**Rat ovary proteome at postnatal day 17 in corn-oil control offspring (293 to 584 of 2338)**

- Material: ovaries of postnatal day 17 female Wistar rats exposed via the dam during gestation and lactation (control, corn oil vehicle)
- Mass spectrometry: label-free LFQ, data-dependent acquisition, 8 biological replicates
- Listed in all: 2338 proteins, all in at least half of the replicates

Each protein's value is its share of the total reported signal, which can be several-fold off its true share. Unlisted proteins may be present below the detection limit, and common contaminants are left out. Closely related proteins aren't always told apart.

| Symbol | Abundance (%) |
| --- | --- |
| Ptgr1 | 0.06 |
| Hadh | 0.059 |
| Hprt1 | 0.059 |
| Cct4 | 0.059 |
| Dld | 0.058 |
| Gsn | 0.058 |
| Rps14 | 0.058 |
| Cct8 | 0.057 |
| Bgn | 0.057 |
| Plin3 | 0.057 |
| Serpina1 | 0.057 |
| Prelp | 0.057 |
| Hdlbp | 0.056 |
| Prpf19 | 0.056 |
| Ogn | 0.056 |
| Vdac2 | 0.056 |
| Syncrip | 0.056 |
| Ddx5 | 0.055 |
| Fh | 0.055 |
| Rida | 0.055 |
| Stip1 | 0.055 |
| Kng1l1 | 0.055 |
| Sod2 | 0.054 |
| Ephx1 | 0.053 |
| Tubb2b | 0.053 |
| Anxa1 | 0.053 |
| Rnh1 | 0.053 |
| Ppp1cb | 0.053 |
| Psmd2 | 0.052 |
| Psmb3 | 0.052 |
| Rps6 | 0.052 |
| Tmpo | 0.052 |
| Nudt21 | 0.051 |
| Rps9 | 0.051 |
| Ctsd | 0.051 |
| Slc25a20 | 0.051 |
| Itih3 | 0.051 |
| Ddx3y | 0.051 |
| Cycs | 0.05 |
| Nipsnap2 | 0.05 |
| Lrp1 | 0.05 |
| Rps24 | 0.05 |
| Atp5pd | 0.05 |
| Rps16 | 0.05 |
| Mest | 0.05 |
| Nap1l1 | 0.05 |
| Sf3a1 | 0.05 |
| Actr1a | 0.05 |
| Flnb | 0.049 |
| Ddx1 | 0.049 |
| Ppa1 | 0.049 |
| Adh5 | 0.049 |
| Hnrnpc | 0.049 |
| Rpl10a | 0.049 |
| Col1a1 | 0.049 |
| Zp2 | 0.049 |
| Fbl | 0.049 |
| Cbx3 | 0.048 |
| Eif3m | 0.048 |
| Lap3 | 0.048 |
| Rpl10 | 0.048 |
| Ttr | 0.048 |
| Capzb | 0.048 |
| Esd | 0.048 |
| Snrnp200 | 0.048 |
| Rpl12 | 0.048 |
| H1-1 | 0.047 |
| Uqcrc1 | 0.047 |
| Ptges3 | 0.047 |
| Gstt3 | 0.047 |
| Lonp1 | 0.047 |
| Psme2 | 0.047 |
| Eci1 | 0.047 |
| Rpl24 | 0.046 |
| Eif3b | 0.046 |
| Mapre1 | 0.046 |
| Pdia4 | 0.046 |
| Ube2n | 0.046 |
| Sparc | 0.046 |
| Rpl27 | 0.046 |
| Lgals5 | 0.045 |
| Psma7 | 0.045 |
| Mapk3 | 0.045 |
| Anp32a | 0.045 |
| Eif4a3 | 0.045 |
| Ipo5 | 0.045 |
| Psme1 | 0.045 |
| Aldh7a1 | 0.044 |
| Snu13 | 0.044 |
| Dpp7 | 0.044 |
| Psmc4 | 0.044 |
| Atp5f1c | 0.044 |
| Fn1 | 0.044 |
| Blmh | 0.044 |
| Ctsb | 0.044 |
| Psmd7 | 0.044 |
| Ranbp1 | 0.044 |
| Ca3 | 0.043 |
| Prmt1 | 0.043 |
| Cse1l | 0.043 |
| Pgls | 0.043 |
| Eci2 | 0.043 |
| Serpinb6 | 0.042 |
| Slc25a1 | 0.042 |
| Nipsnap1 | 0.042 |
| Add1 | 0.042 |
| Fgb | 0.042 |
| Arf1 | 0.042 |
| Por | 0.041 |
| Tubb6 | 0.041 |
| Tgfbi | 0.041 |
| Fadd | 0.041 |
| Khsrp | 0.041 |
| Psmd1 | 0.041 |
| Mt-co2 | 0.041 |
| H2az1 | 0.041 |
| Btf3 | 0.041 |
| Psma4 | 0.041 |
| Acat2 | 0.041 |
| Calb2 | 0.041 |
| Cdc42 | 0.041 |
| Alad | 0.041 |
| Uggt1 | 0.041 |
| Rpl30 | 0.041 |
| Actl6a | 0.041 |
| Vps35 | 0.04 |
| Uba6 | 0.04 |
| Psma6 | 0.04 |
| Prkaca | 0.04 |
| Rps27a/Uba52/Ubb/… | 0.04 |
| Dhx15 | 0.04 |
| Acadm | 0.04 |
| Rpl23 | 0.039 |
| Slc25a11 | 0.039 |
| Rps19 | 0.039 |
| Pkml1 | 0.039 |
| Uqcrc2 | 0.039 |
| Rps23 | 0.039 |
| Ywhab | 0.039 |
| Acat1 | 0.039 |
| Vdac3 | 0.039 |
| Rpl27a | 0.038 |
| Nap1l4 | 0.038 |
| Poglut3 | 0.038 |
| Ube2i | 0.038 |
| Rps18 | 0.038 |
| Zp3 | 0.037 |
| Gstm7 | 0.037 |
| Psmb7 | 0.037 |
| Ap2b1 | 0.037 |
| Eef1d | 0.036 |
| Aifm1 | 0.036 |
| Uba2 | 0.036 |
| Fkbp1a | 0.036 |
| Iah1 | 0.036 |
| Psma5 | 0.036 |
| Rplp2 | 0.036 |
| Psmd13 | 0.036 |
| Scarb1 | 0.036 |
| Aldh6a1 | 0.036 |
| Sae1 | 0.036 |
| Prdx4 | 0.036 |
| Nit2 | 0.036 |
| Rpn2 | 0.036 |
| G3bp1 | 0.036 |
| Rhoa | 0.036 |
| Acsf2 | 0.036 |
| Pfn2 | 0.036 |
| Fbn1 | 0.035 |
| Copb2 | 0.035 |
| Epb41l2 | 0.035 |
| Rps11 | 0.035 |
| Ube2l3 | 0.035 |
| Apoe | 0.035 |
| Lrpprc | 0.035 |
| Itih1 | 0.035 |
| Rlc-a | 0.034 |
| Ddb1 | 0.034 |
| Pcna | 0.034 |
| Myo1c | 0.034 |
| Des | 0.034 |
| Col4a1 | 0.034 |
| Hbb-b1 | 0.034 |
| Gls | 0.034 |
| Rpl14 | 0.034 |
| Decr1 | 0.034 |
| Calu | 0.034 |
| Glo1 | 0.033 |
| Pfkp | 0.033 |
| Lmna | 0.033 |
| Ndufs1 | 0.033 |
| Pfas | 0.033 |
| Cat | 0.033 |
| Arhgap1 | 0.033 |
| Zp1 | 0.033 |
| Inha | 0.033 |
| Mthfd1 | 0.033 |
| Sf3b1 | 0.033 |
| Rpl8 | 0.033 |
| Dnaja2 | 0.033 |
| Ap2a2 | 0.033 |
| Rtcb | 0.033 |
| Psmd14 | 0.033 |
| Mybbp1a | 0.032 |
| Dnpep | 0.032 |
| Gars1 | 0.032 |
| Mcm7 | 0.032 |
| Erp44 | 0.032 |
| Psma2 | 0.032 |
| Ech1 | 0.032 |
| Niban1 | 0.032 |
| Txnl1 | 0.032 |
| Glrx3 | 0.032 |
| Vwa5a | 0.032 |
| Rap1b | 0.031 |
| Postn | 0.031 |
| Tufm | 0.031 |
| Fkbp3 | 0.031 |
| Ndrg2 | 0.031 |
| Plbd1 | 0.031 |
| Sgta | 0.031 |
| Cox6b1 | 0.031 |
| Nedd8 | 0.031 |
| Rpl22 | 0.031 |
| Snrpb2 | 0.031 |
| Ywhah | 0.031 |
| Tpp2 | 0.031 |
| Sptbn1 | 0.03 |
| Rpl31 | 0.03 |
| Hk1 | 0.03 |
| Nnt | 0.03 |
| Clic1 | 0.03 |
| Kars1 | 0.03 |
| Naxe | 0.03 |
| Snrpd3 | 0.03 |
| Caprin1 | 0.03 |
| Adk | 0.03 |
| Ddah2 | 0.03 |
| Serpinc1 | 0.03 |
| Ndufa9 | 0.03 |
| Ppid | 0.03 |
| Mfap4 | 0.03 |
| Flnc | 0.029 |
| Bcat2 | 0.029 |
| Usp14 | 0.029 |
| Me2 | 0.029 |
| Serbp1 | 0.029 |
| A1m | 0.029 |
| Fermt2 | 0.029 |
| Phgdh | 0.029 |
| Septin9 | 0.029 |
| Fuca1 | 0.029 |
| Rpl38 | 0.029 |
| Snrpe | 0.029 |
| C2 | 0.029 |
| Eif4h | 0.029 |
| Gsto1 | 0.029 |
| Dazap1 | 0.029 |
| Eif4g1 | 0.029 |
| Hnrnpdl | 0.029 |
| Rad23b | 0.029 |
| Sf3a3 | 0.029 |
| Otub1 | 0.029 |
| Vat1 | 0.028 |
| Tkfc | 0.028 |
| Nans | 0.028 |
| Khdrbs1 | 0.028 |
| Hnrnpul1 | 0.028 |
| Hdgf | 0.028 |
| Rpl21 | 0.028 |
| H1-5 | 0.028 |
| Apoa4 | 0.028 |
| Actr2 | 0.028 |
| Rpl13 | 0.028 |
| Cotl1 | 0.028 |
| Mtpn | 0.028 |
| Nid1 | 0.028 |
| Capns1 | 0.027 |
| Ap2m1 | 0.027 |
| Copg1 | 0.027 |
| Dars1 | 0.027 |
| Ak2 | 0.027 |
| Apoh | 0.027 |
| Mcm4 | 0.027 |
| Sh3bgrl | 0.027 |
| Hspg2 | 0.027 |
| Cisd1 | 0.027 |
| Arpc4 | 0.027 |
| Rbbp9 | 0.027 |
| Qars1 | 0.026 |
| Acot2 | 0.026 |
| Fscn1 | 0.026 |